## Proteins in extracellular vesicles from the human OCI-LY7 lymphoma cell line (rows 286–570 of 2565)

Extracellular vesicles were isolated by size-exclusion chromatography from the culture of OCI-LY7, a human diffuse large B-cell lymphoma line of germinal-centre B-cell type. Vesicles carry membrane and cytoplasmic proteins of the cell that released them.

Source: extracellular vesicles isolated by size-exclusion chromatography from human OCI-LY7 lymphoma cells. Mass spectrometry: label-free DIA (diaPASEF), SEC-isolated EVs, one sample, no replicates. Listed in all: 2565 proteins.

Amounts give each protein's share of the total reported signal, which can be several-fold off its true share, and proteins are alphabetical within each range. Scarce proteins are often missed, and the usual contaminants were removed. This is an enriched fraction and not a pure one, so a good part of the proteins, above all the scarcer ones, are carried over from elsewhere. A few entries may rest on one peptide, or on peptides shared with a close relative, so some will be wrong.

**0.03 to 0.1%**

| Symbol | Accession | Protein |
| --- | --- | --- |
| ACO1 | P21399 | Cytoplasmic aconitate hydratase |
| ACOT7 | O00154 | Cytosolic acyl coenzyme A thioester hydrolase |
| ACTL6A | O96019 | Actin-like protein 6A |
| ACTR2 | P61160 | Actin-related protein 2 |
| AKR7A2 | O43488 | Aflatoxin B1 aldehyde reductase member 2 |
| ALDH1L1 | O75891 | Cytosolic 10-formyltetrahydrofolate dehydrogenase |
| ALDH9A1 | P49189 | 4-trimethylaminobutyraldehyde dehydrogenase |
| ALYREF | Q86V81 | THO complex subunit 4 |
| ANGPTL3 | Q9Y5C1 | Angiopoietin-related protein 3 |
| ANXA2 | P07355 | Annexin A2 |
| ANXA7 | P20073 | Annexin A7 |
| AP1B1 | Q10567 | AP-1 complex subunit beta-1 |
| APEX1 | P27695 | DNA repair nuclease/redox regulator APEX1 |
| APMAP | Q9HDC9 | Adipocyte plasma membrane-associated protein |
| ARCN1 | P48444 | Coatomer subunit delta |
| ARHGEF6 | Q15052 | Rho guanine nucleotide exchange factor 6 |
| ARHGEF7 | Q14155 | Rho guanine nucleotide exchange factor 7 |
| ARPC2 | O15144 | Actin-related protein 2/3 complex subunit 2 |
| ARPC5 | O15511 | Actin-related protein 2/3 complex subunit 5 |
| ATP1A1 | P05023 | Sodium/potassium-transporting ATPase subunit alpha-1 |
| ATP1B3 | P54709 | Sodium/potassium-transporting ATPase subunit beta-3 |
| ATP5F1B | P06576 | ATP synthase F(1) complex subunit beta, mitochondrial |
| ATP6V1A | P38606 | V-type proton ATPase catalytic subunit A |
| BID | P55957 | BH3-interacting domain death agonist |
| BZW1 | Q7L1Q6 | eIF5-mimic protein 2 |
| C2 | P06681 | Complement C2 |
| C4A | P0C0L4 | Complement C4-A |
| CA8 | P35219 | Carbonic anhydrase-related protein |
| CACYBP | Q9HB71 | Calcyclin-binding protein |
| CADM1 | Q9BY67 | Cell adhesion molecule 1 |
| CALR | P27797 | Calreticulin |
| CAPN1 | P07384 | Calpain-1 catalytic subunit |
| CARHSP1 | Q9Y2V2 | Calcium-regulated heat-stable protein 1 |
| CBFB | Q13951 | Core-binding factor subunit beta |
| CBR1 | P16152 | Carbonyl reductase [NADPH] 1 |
| CCT6A | P40227 | T-complex protein 1 subunit zeta |
| CCT7 | Q99832 | T-complex protein 1 subunit eta |
| CD1C | P29017 | T-cell surface glycoprotein CD1c |
| CD48 | P09326 | CD48 antigen |
| CD72 | P21854 | B-cell differentiation antigen CD72 |
| CD81 | P60033 | CD81 antigen |
| CDC42 | P60953 | Cell division control protein 42 homolog |
| CDK1 | P06493 | Cyclin-dependent kinase 1 |
| CFH | P08603 | Complement factor H |
| CIB1 | Q99828 | Calcium and integrin-binding protein 1 |
| CLASP1 | Q7Z460 | CLIP-associating protein 1 |
| COL3A1 | P02461 | Collagen alpha-1(III) chain |
| COPB1 | P53618 | Coatomer subunit beta |
| COPS2 | P61201 | COP9 signalosome complex subunit 2 |
| COPS3 | Q9UNS2 | COP9 signalosome complex subunit 3 |
| COPS4 | Q9BT78 | COP9 signalosome complex subunit 4 |
| COPS5 | Q92905 | COP9 signalosome complex subunit 5 |
| CPNE2 | Q96FN4 | Copine-2 |
| CPNE3 | O75131 | Copine-3 |
| CREG1 | O75629 | Protein CREG1 |
| CSK | P41240 | Tyrosine-protein kinase CSK |
| CSNK2B | P67870 | Casein kinase II subunit beta |
| CTNNB1 | P35222 | Catenin beta-1 |
| CYFIP2 | Q96F07 | Cytoplasmic FMR1-interacting protein 2 |
| CYRIB | Q9NUQ9 | CYFIP-related Rac1 interactor B |
| DCK | P27707 | Deoxycytidine kinase |
| DIP2A | Q14689 | Disco-interacting protein 2 homolog A |
| DNAJA1 | P31689 | DnaJ homolog subfamily A member 1 |
| DNM1L | O00429 | Dynamin-1-like protein |
| DNM2 | P50570 | Dynamin-2 |
| DPP4 | P27487 | Dipeptidyl peptidase 4 |
| DPYS | Q14117 | Dihydropyrimidinase |
| DRG2 | P55039 | Developmentally-regulated GTP-binding protein 2 |
| ECPAS | Q5VYK3 | Proteasome adapter and scaffold protein ECM29 |
| EEF1D | P29692 | Elongation factor 1-delta |
| EHD1 | Q9H4M9 | EH domain-containing protein 1 |
| EHD4 | Q9H223 | EH domain-containing protein 4 |
| EIF2S3 | P41091 | Eukaryotic translation initiation factor 2 subunit 3 |
| EIF3F | O00303 | Eukaryotic translation initiation factor 3 subunit F |
| EIF4A2 | Q14240 | Eukaryotic initiation factor 4A-II |
| EIF4A3 | P38919 | Eukaryotic initiation factor 4A-III |
| EIF5A | P63241 | Eukaryotic translation initiation factor 5A-1 |
| ELAVL1 | Q15717 | ELAV-like protein 1 |
| ELOC | Q15369 | Elongin-C |
| EPB41 | P11171 | Protein 4.1 |
| EPB41L2 | O43491 | Band 4.1-like protein 2 |
| FABP5 | Q01469 | Fatty acid-binding protein 5 |
| FAM98A | Q8NCA5 | Protein FAM98A |
| FAS | P25445 | Tumor necrosis factor receptor superfamily member 6 |
| FDPS | P14324 | Farnesyl pyrophosphate synthase |
| FKBP15 | Q5T1M5 | FK506-binding protein 15 |
| FKBP1A | P62942 | Peptidyl-prolyl cis-trans isomerase FKBP1A |
| FLII | Q13045 | Protein flightless-1 homolog |
| FLNB | O75369 | Filamin-B |
| FLOT2 | Q14254 | Flotillin-2 |
| FUS | P35637 | RNA-binding protein FUS |
| G6PD | P11413 | Glucose-6-phosphate 1-dehydrogenase |
| GCHFR | P30047 | GTP cyclohydrolase 1 feedback regulatory protein |
| GCN1 | Q92616 | Stalled ribosome sensor GCN1 |
| GNAI3 | P08754 | Guanine nucleotide-binding protein G(i) subunit alpha-3 |
| GOLGA7 | Q7Z5G4 | Golgin subfamily A member 7 |
| GOT1 | P17174 | Aspartate aminotransferase, cytoplasmic |
| GPS1 | Q13098 | COP9 signalosome complex subunit 1 |
| GSPT1 | P15170 | Eukaryotic peptide chain release factor GTP-binding subunit ERF3A |
| H2AX | P16104 | Histone H2AX |
| H2BC12/H2BC12L/H2BC5/… | O60814 | Histone H2B type 1-K |
| H3-3A | P84243 | Histone H3.3 |
| H3-7 | Q5TEC6 | Histone H3-7 |
| H3C1 | P68431 | Histone H3.1 |
| H3C15 | Q71DI3 | Histone H3.2 |
| HARS1 | P12081 | Histidine--tRNA ligase, cytoplasmic |
| HDGF | P51858 | Hepatoma-derived growth factor |
| HGD | Q93099 | Homogentisate 1,2-dioxygenase |
| HLA-C | P10321 | HLA class I histocompatibility antigen, C alpha chain |
| HMGB3 | O15347 | High mobility group protein B3 |
| HNRNPA1L3/HNRNPA1 | A0A2R8Y4L2 | Heterogeneous nuclear ribonucleoprotein A1-like 3 |
| HNRNPA2B1 | P22626 | Heterogeneous nuclear ribonucleoproteins A2/B1 |
| HNRNPC | P07910 | Heterogeneous nuclear ribonucleoproteins C1/C2 |
| HNRNPD | Q14103 | Heterogeneous nuclear ribonucleoprotein D0 |
| HSP90B1 | P14625 | Endoplasmin |
| HSPA1A/HSPA1B | P0DMV8 | Heat shock 70 kDa protein 1A |
| HSPB1 | P04792 | Heat shock protein beta-1 |
| HSPD1 | P10809 | 60 kDa heat shock protein, mitochondrial |
| IARS1 | P41252 | Isoleucine--tRNA ligase, cytoplasmic |
| ICAM1 | P05362 | Intercellular adhesion molecule 1 |
| ICAM2 | P13598 | Intercellular adhesion molecule 2 |
| IGFALS | P35858 | Insulin-like growth factor-binding protein complex acid labile subunit |
| IGLL5/IGLC6/IGLC1/… | B9A064 | Immunoglobulin lambda-like polypeptide 5 |
| IGSF8 | Q969P0 | Immunoglobulin superfamily member 8 |
| IL6ST | P40189 | Interleukin-6 receptor subunit beta |
| ILF3 | Q12906 | Interleukin enhancer-binding factor 3 |
| ILK | Q13418 | Scaffold protein ILK |
| IQGAP1 | P46940 | Ras GTPase-activating-like protein IQGAP1 |
| IQGAP2 | Q13576 | Ras GTPase-activating-like protein IQGAP2 |
| ITGA4 | P13612 | Integrin alpha-4 |
| KPNB1 | Q14974 | Importin subunit beta-1 |
| KRT19 | P08727 | Keratin, type I cytoskeletal 19 |
| LAMC1 | P11047 | Laminin subunit gamma-1 |
| LAMP2 | P13473 | Lysosome-associated membrane glycoprotein 2 |
| LARS1 | Q9P2J5 | Leucine--tRNA ligase, cytoplasmic |
| LIN7C | Q9NUP9 | Protein lin-7 homolog C |
| LMAN2 | Q12907 | Vesicular integral-membrane protein VIP36 |
| LMNB1 | P20700 | Lamin-B1 |
| LPL | P06858 | Lipoprotein lipase |
| LSM4 | Q9Y4Z0 | U6 snRNA-associated Sm-like protein LSm4 |
| LSP1 | P33241 | Lymphocyte-specific protein 1 |
| LYZ | P61626 | Lysozyme C |
| MAGOHB | Q96A72 | Protein mago nashi homolog 2 |
| MARS1 | P56192 | Methionine--tRNA ligase, cytoplasmic |
| MCM3 | P25205 | DNA replication licensing factor MCM3 |
| MCM4 | P33991 | DNA replication licensing factor MCM4 |
| MCM6 | Q14566 | DNA replication licensing factor MCM6 |
| MDH2 | P40926 | Malate dehydrogenase, mitochondrial |
| MILR1 | Q7Z6M3 | Allergin-1 |
| MTA3 | Q9BTC8 | Metastasis-associated protein MTA3 |
| MTPN | P58546 | Myotrophin |
| MYL6B | P14649 | Myosin light chain 6B |
| NAA15 | Q9BXJ9 | N-alpha-acetyltransferase 15, NatA auxiliary subunit |
| NAP1L1 | P55209 | Nucleosome assembly protein 1-like 1 |
| NGLY1 | Q96IV0 | Peptide-N(4)-(N-acetyl-beta-glucosaminyl)asparagine amidase |
| NID1 | P14543 | Nidogen-1 |
| NIT2 | Q9NQR4 | Omega-amidase NIT2 |
| NOL6 | Q9H6R4 | Nucleolar protein 6 |
| NONO | Q15233 | Non-POU domain-containing octamer-binding protein |
| NQO2 | P16083 | Ribosyldihydronicotinamide dehydrogenase [quinone] |
| OLA1 | Q9NTK5 | Obg-like ATPase 1 |
| PA2G4 | Q9UQ80 | Proliferation-associated protein 2G4 |
| PABPN1 | Q86U42 | Polyadenylate-binding protein 2 |
| PAPSS1 | O43252 | Bifunctional 3'-phosphoadenosine 5'-phosphosulfate synthase 1 |
| PARK7 | Q99497 | Parkinson disease protein 7 |
| PARP1 | P09874 | Poly [ADP-ribose] polymerase 1 |
| PBLD | P30039 | Phenazine biosynthesis-like domain-containing protein |
| PCBP1 | Q15365 | Poly(rC)-binding protein 1 |
| PDCD10 | Q9BUL8 | Programmed cell death protein 10 |
| PDCD4 | Q53EL6 | Programmed cell death protein 4 |
| PEF1 | Q9UBV8 | Peflin |
| PFDN6 | O15212 | Prefoldin subunit 6 |
| PFKM | P08237 | ATP-dependent 6-phosphofructokinase, muscle type |
| PFKP | Q01813 | ATP-dependent 6-phosphofructokinase, platelet type |
| PGD | P52209 | 6-phosphogluconate dehydrogenase, decarboxylating |
| PGM1 | P36871 | Phosphoglucomutase-1 |
| PGM2 | Q96G03 | Phosphopentomutase |
| PLIN3 | O60664 | Perilipin-3 |
| POFUT2 | Q9Y2G5 | GDP-fucose protein O-fucosyltransferase 2 |
| PPA1 | Q15181 | Inorganic pyrophosphatase |
| PPM1G | O15355 | Protein phosphatase 1G |
| PPP1CC | P36873 | Serine/threonine-protein phosphatase PP1-gamma catalytic subunit |
| PPP2R1A | P30153 | Serine/threonine-protein phosphatase 2A 65 kDa regulatory subunit A alpha isoform |
| PPP2R5D | Q14738 | Serine/threonine-protein phosphatase 2A 56 kDa regulatory subunit delta isoform |
| PPP4C | P60510 | Serine/threonine-protein phosphatase 4 catalytic subunit |
| PRPF19 | Q9UMS4 | Pre-mRNA-processing factor 19 |
| PRPF4 | O43172 | U4/U6 small nuclear ribonucleoprotein Prp4 |
| PRPS1 | P60891 | Ribose-phosphate pyrophosphokinase 1 |
| PSMA4 | P25789 | Proteasome subunit alpha type-4 |
| PSMA7 | O14818 | Proteasome subunit alpha type-7 |
| PSMB8 | P28062 | Proteasome subunit beta type-8 |
| PSMB9 | P28065 | Proteasome subunit beta type-9 |
| PSMC1 | P62191 | 26S proteasome regulatory subunit 4 |
| PSMC3 | P17980 | 26S proteasome regulatory subunit 6A |
| PTBP1 | P26599 | Polypyrimidine tract-binding protein 1 |
| PTER | Q96BW5 | N-acetyltaurine hydrolase |
| PTK7 | Q13308 | Inactive tyrosine-protein kinase 7 |
| PTPRG | P23470 | Receptor-type tyrosine-protein phosphatase gamma |
| PYGL | P06737 | Glycogen phosphorylase, liver form |
| QARS1 | P47897 | Glutamine--tRNA ligase |
| RAB1B | Q9H0U4 | Ras-related protein Rab-1B |
| RAB2A | P61019 | Ras-related protein Rab-2A |
| RAB30 | Q15771 | Ras-related protein Rab-30 |
| RAB35 | Q15286 | Ras-related protein Rab-35 |
| RAB5A | P20339 | Ras-related protein Rab-5A |
| RAB5B | P61020 | Ras-related protein Rab-5B |
| RACGAP1 | Q9H0H5 | Rac GTPase-activating protein 1 |
| RAD23B | P54727 | UV excision repair protein RAD23 homolog B |
| RANBP1 | P43487 | Ran-specific GTPase-activating protein |
| RAP2B | P61225 | Ras-related protein Rap-2b |
| RARS1 | P54136 | Arginine--tRNA ligase, cytoplasmic |
| RASAL3 | Q86YV0 | RAS protein activator like-3 |
| RBM39 | Q14498 | RNA-binding protein 39 |
| RDX | P35241 | Radixin |
| RHOG | P84095 | Rho-related GTP-binding protein RhoG |
| RNF123 | Q5XPI4 | E3 ubiquitin-protein ligase RNF123 |
| RPA3 | P35244 | Replication protein A 14 kDa subunit |
| RPL10 | P27635 | Large ribosomal subunit protein uL16 |
| RPL17 | P18621 | Large ribosomal subunit protein uL22 |
| RPL18 | Q07020 | Large ribosomal subunit protein eL18 |
| RPL23 | P62829 | Large ribosomal subunit protein uL14 |
| RPL26/RPL26L1 | P61254 | Large ribosomal subunit protein uL24 |
| RPL3 | P39023 | Large ribosomal subunit protein uL3 |
| RPL32 | P62910 | Large ribosomal subunit protein eL32 |
| RPL35 | P42766 | Large ribosomal subunit protein uL29 |
| RPL37A | P61513 | Large ribosomal subunit protein eL43 |
| RPLP1 | P05386 | Large ribosomal subunit protein P1 |
| RPLP2 | P05387 | Large ribosomal subunit protein P2 |
| RPS10 | P46783 | Small ribosomal subunit protein eS10 |
| RPS13 | P62277 | Small ribosomal subunit protein uS15 |
| RUVBL1 | Q9Y265 | RuvB-like 1 |
| RUVBL2 | Q9Y230 | RuvB-like 2 |
| S100A11 | P31949 | Protein S100-A11 |
| SCGB1D2 | O95969 | Secretoglobin family 1D member 2 |
| SEC22B | O75396 | Vesicle-trafficking protein SEC22b |
| SEPTIN2 | Q15019 | Septin-2 |
| SERBP1 | Q8NC51 | SERPINE1 mRNA-binding protein 1 |
| SF3A3 | Q12874 | Splicing factor 3A subunit 3 |
| SF3B1 | O75533 | Splicing factor 3B subunit 1 |
| SH3BGRL3 | Q9H299 | SH3 domain-binding glutamic acid-rich-like protein 3 |
| SHCBP1 | Q8NEM2 | SHC SH2 domain-binding protein 1 |
| SHMT1 | P34896 | Serine hydroxymethyltransferase, cytosolic |
| SIT1 | Q9Y3P8 | Signaling threshold-regulating transmembrane adapter 1 |
| SLC2A3/SLC2A14 | P11169 | Solute carrier family 2, facilitated glucose transporter member 3 |
| SLC2A5 | P22732 | Solute carrier family 2, facilitated glucose transporter member 5 |
| SLC44A2 | Q8IWA5 | Choline transporter-like protein 2 |
| SMC2 | O95347 | Structural maintenance of chromosomes protein 2 |
| SNRPA1 | P09661 | U2 small nuclear ribonucleoprotein A' |
| SNRPD1 | P62314 | Small nuclear ribonucleoprotein Sm D1 |
| SNX1 | Q13596 | Sorting nexin-1 |
| SNX6 | Q9UNH7 | Sorting nexin-6 |
| SPARC | P09486 | SPARC |
| SPTBN1 | Q01082 | Spectrin beta chain, non-erythrocytic 1 |
| SRSF6 | Q13247 | Serine/arginine-rich splicing factor 6 |
| SSR4 | P51571 | Translocon-associated protein subunit delta |
| ST14 | Q9Y5Y6 | Suppressor of tumorigenicity 14 protein |
| STIP1 | P31948 | Stress-induced-phosphoprotein 1 |
| STK26 | Q9P289 | Serine/threonine-protein kinase 26 |
| STMN1 | P16949 | Stathmin |
| SUPT16H | Q9Y5B9 | FACT complex subunit SPT16 |
| SYNCRIP | O60506 | Heterogeneous nuclear ribonucleoprotein Q |
| TAGLN2 | P37802 | Transgelin-2 |
| TARDBP | Q13148 | TAR DNA-binding protein 43 |
| TBC1D1 | Q86TI0 | TBC1 domain family member 1 |
| THG1L | Q9NWX6 | Probable tRNA(His) guanylyltransferase |
| TMC8 | Q8IU68 | Transmembrane channel-like protein 8 |
| TNPO1 | Q92973 | Transportin-1 |
| TOP2A | P11388 | DNA topoisomerase 2-alpha |
| TPD52 | P55327 | Tumor protein D52 |
| TSNAX | Q99598 | Translin-associated protein X |
| TUBB2A | Q13885 | Tubulin beta-2A chain |
| TXNL1 | O43396 | Thioredoxin-like protein 1 |
| UBA6 | A0AVT1 | Ubiquitin-like modifier-activating enzyme 6 |
| UBE2N | P61088 | Ubiquitin-conjugating enzyme E2 N |
| UVRAG | Q9P2Y5 | UV radiation resistance-associated gene protein |
| VCAN | P13611 | Versican core protein |
| VPS35 | Q96QK1 | Vacuolar protein sorting-associated protein 35 |
| VPS37B | Q9H9H4 | Vacuolar protein sorting-associated protein 37B |
| WARS1 | P23381 | Tryptophan--tRNA ligase, cytoplasmic |
| WDR1 | O75083 | WD repeat-containing protein 1 |
| WDR82 | Q6UXN9 | WD repeat-containing protein 82 |
| YARS1 | P54577 | Tyrosine--tRNA ligase, cytoplasmic |
| YWHAB | P31946 | 14-3-3 protein beta/alpha |
| YWHAH | Q04917 | 14-3-3 protein eta |
| ZC3HAV1 | Q7Z2W4 | Zinc finger CCCH-type antiviral protein 1 |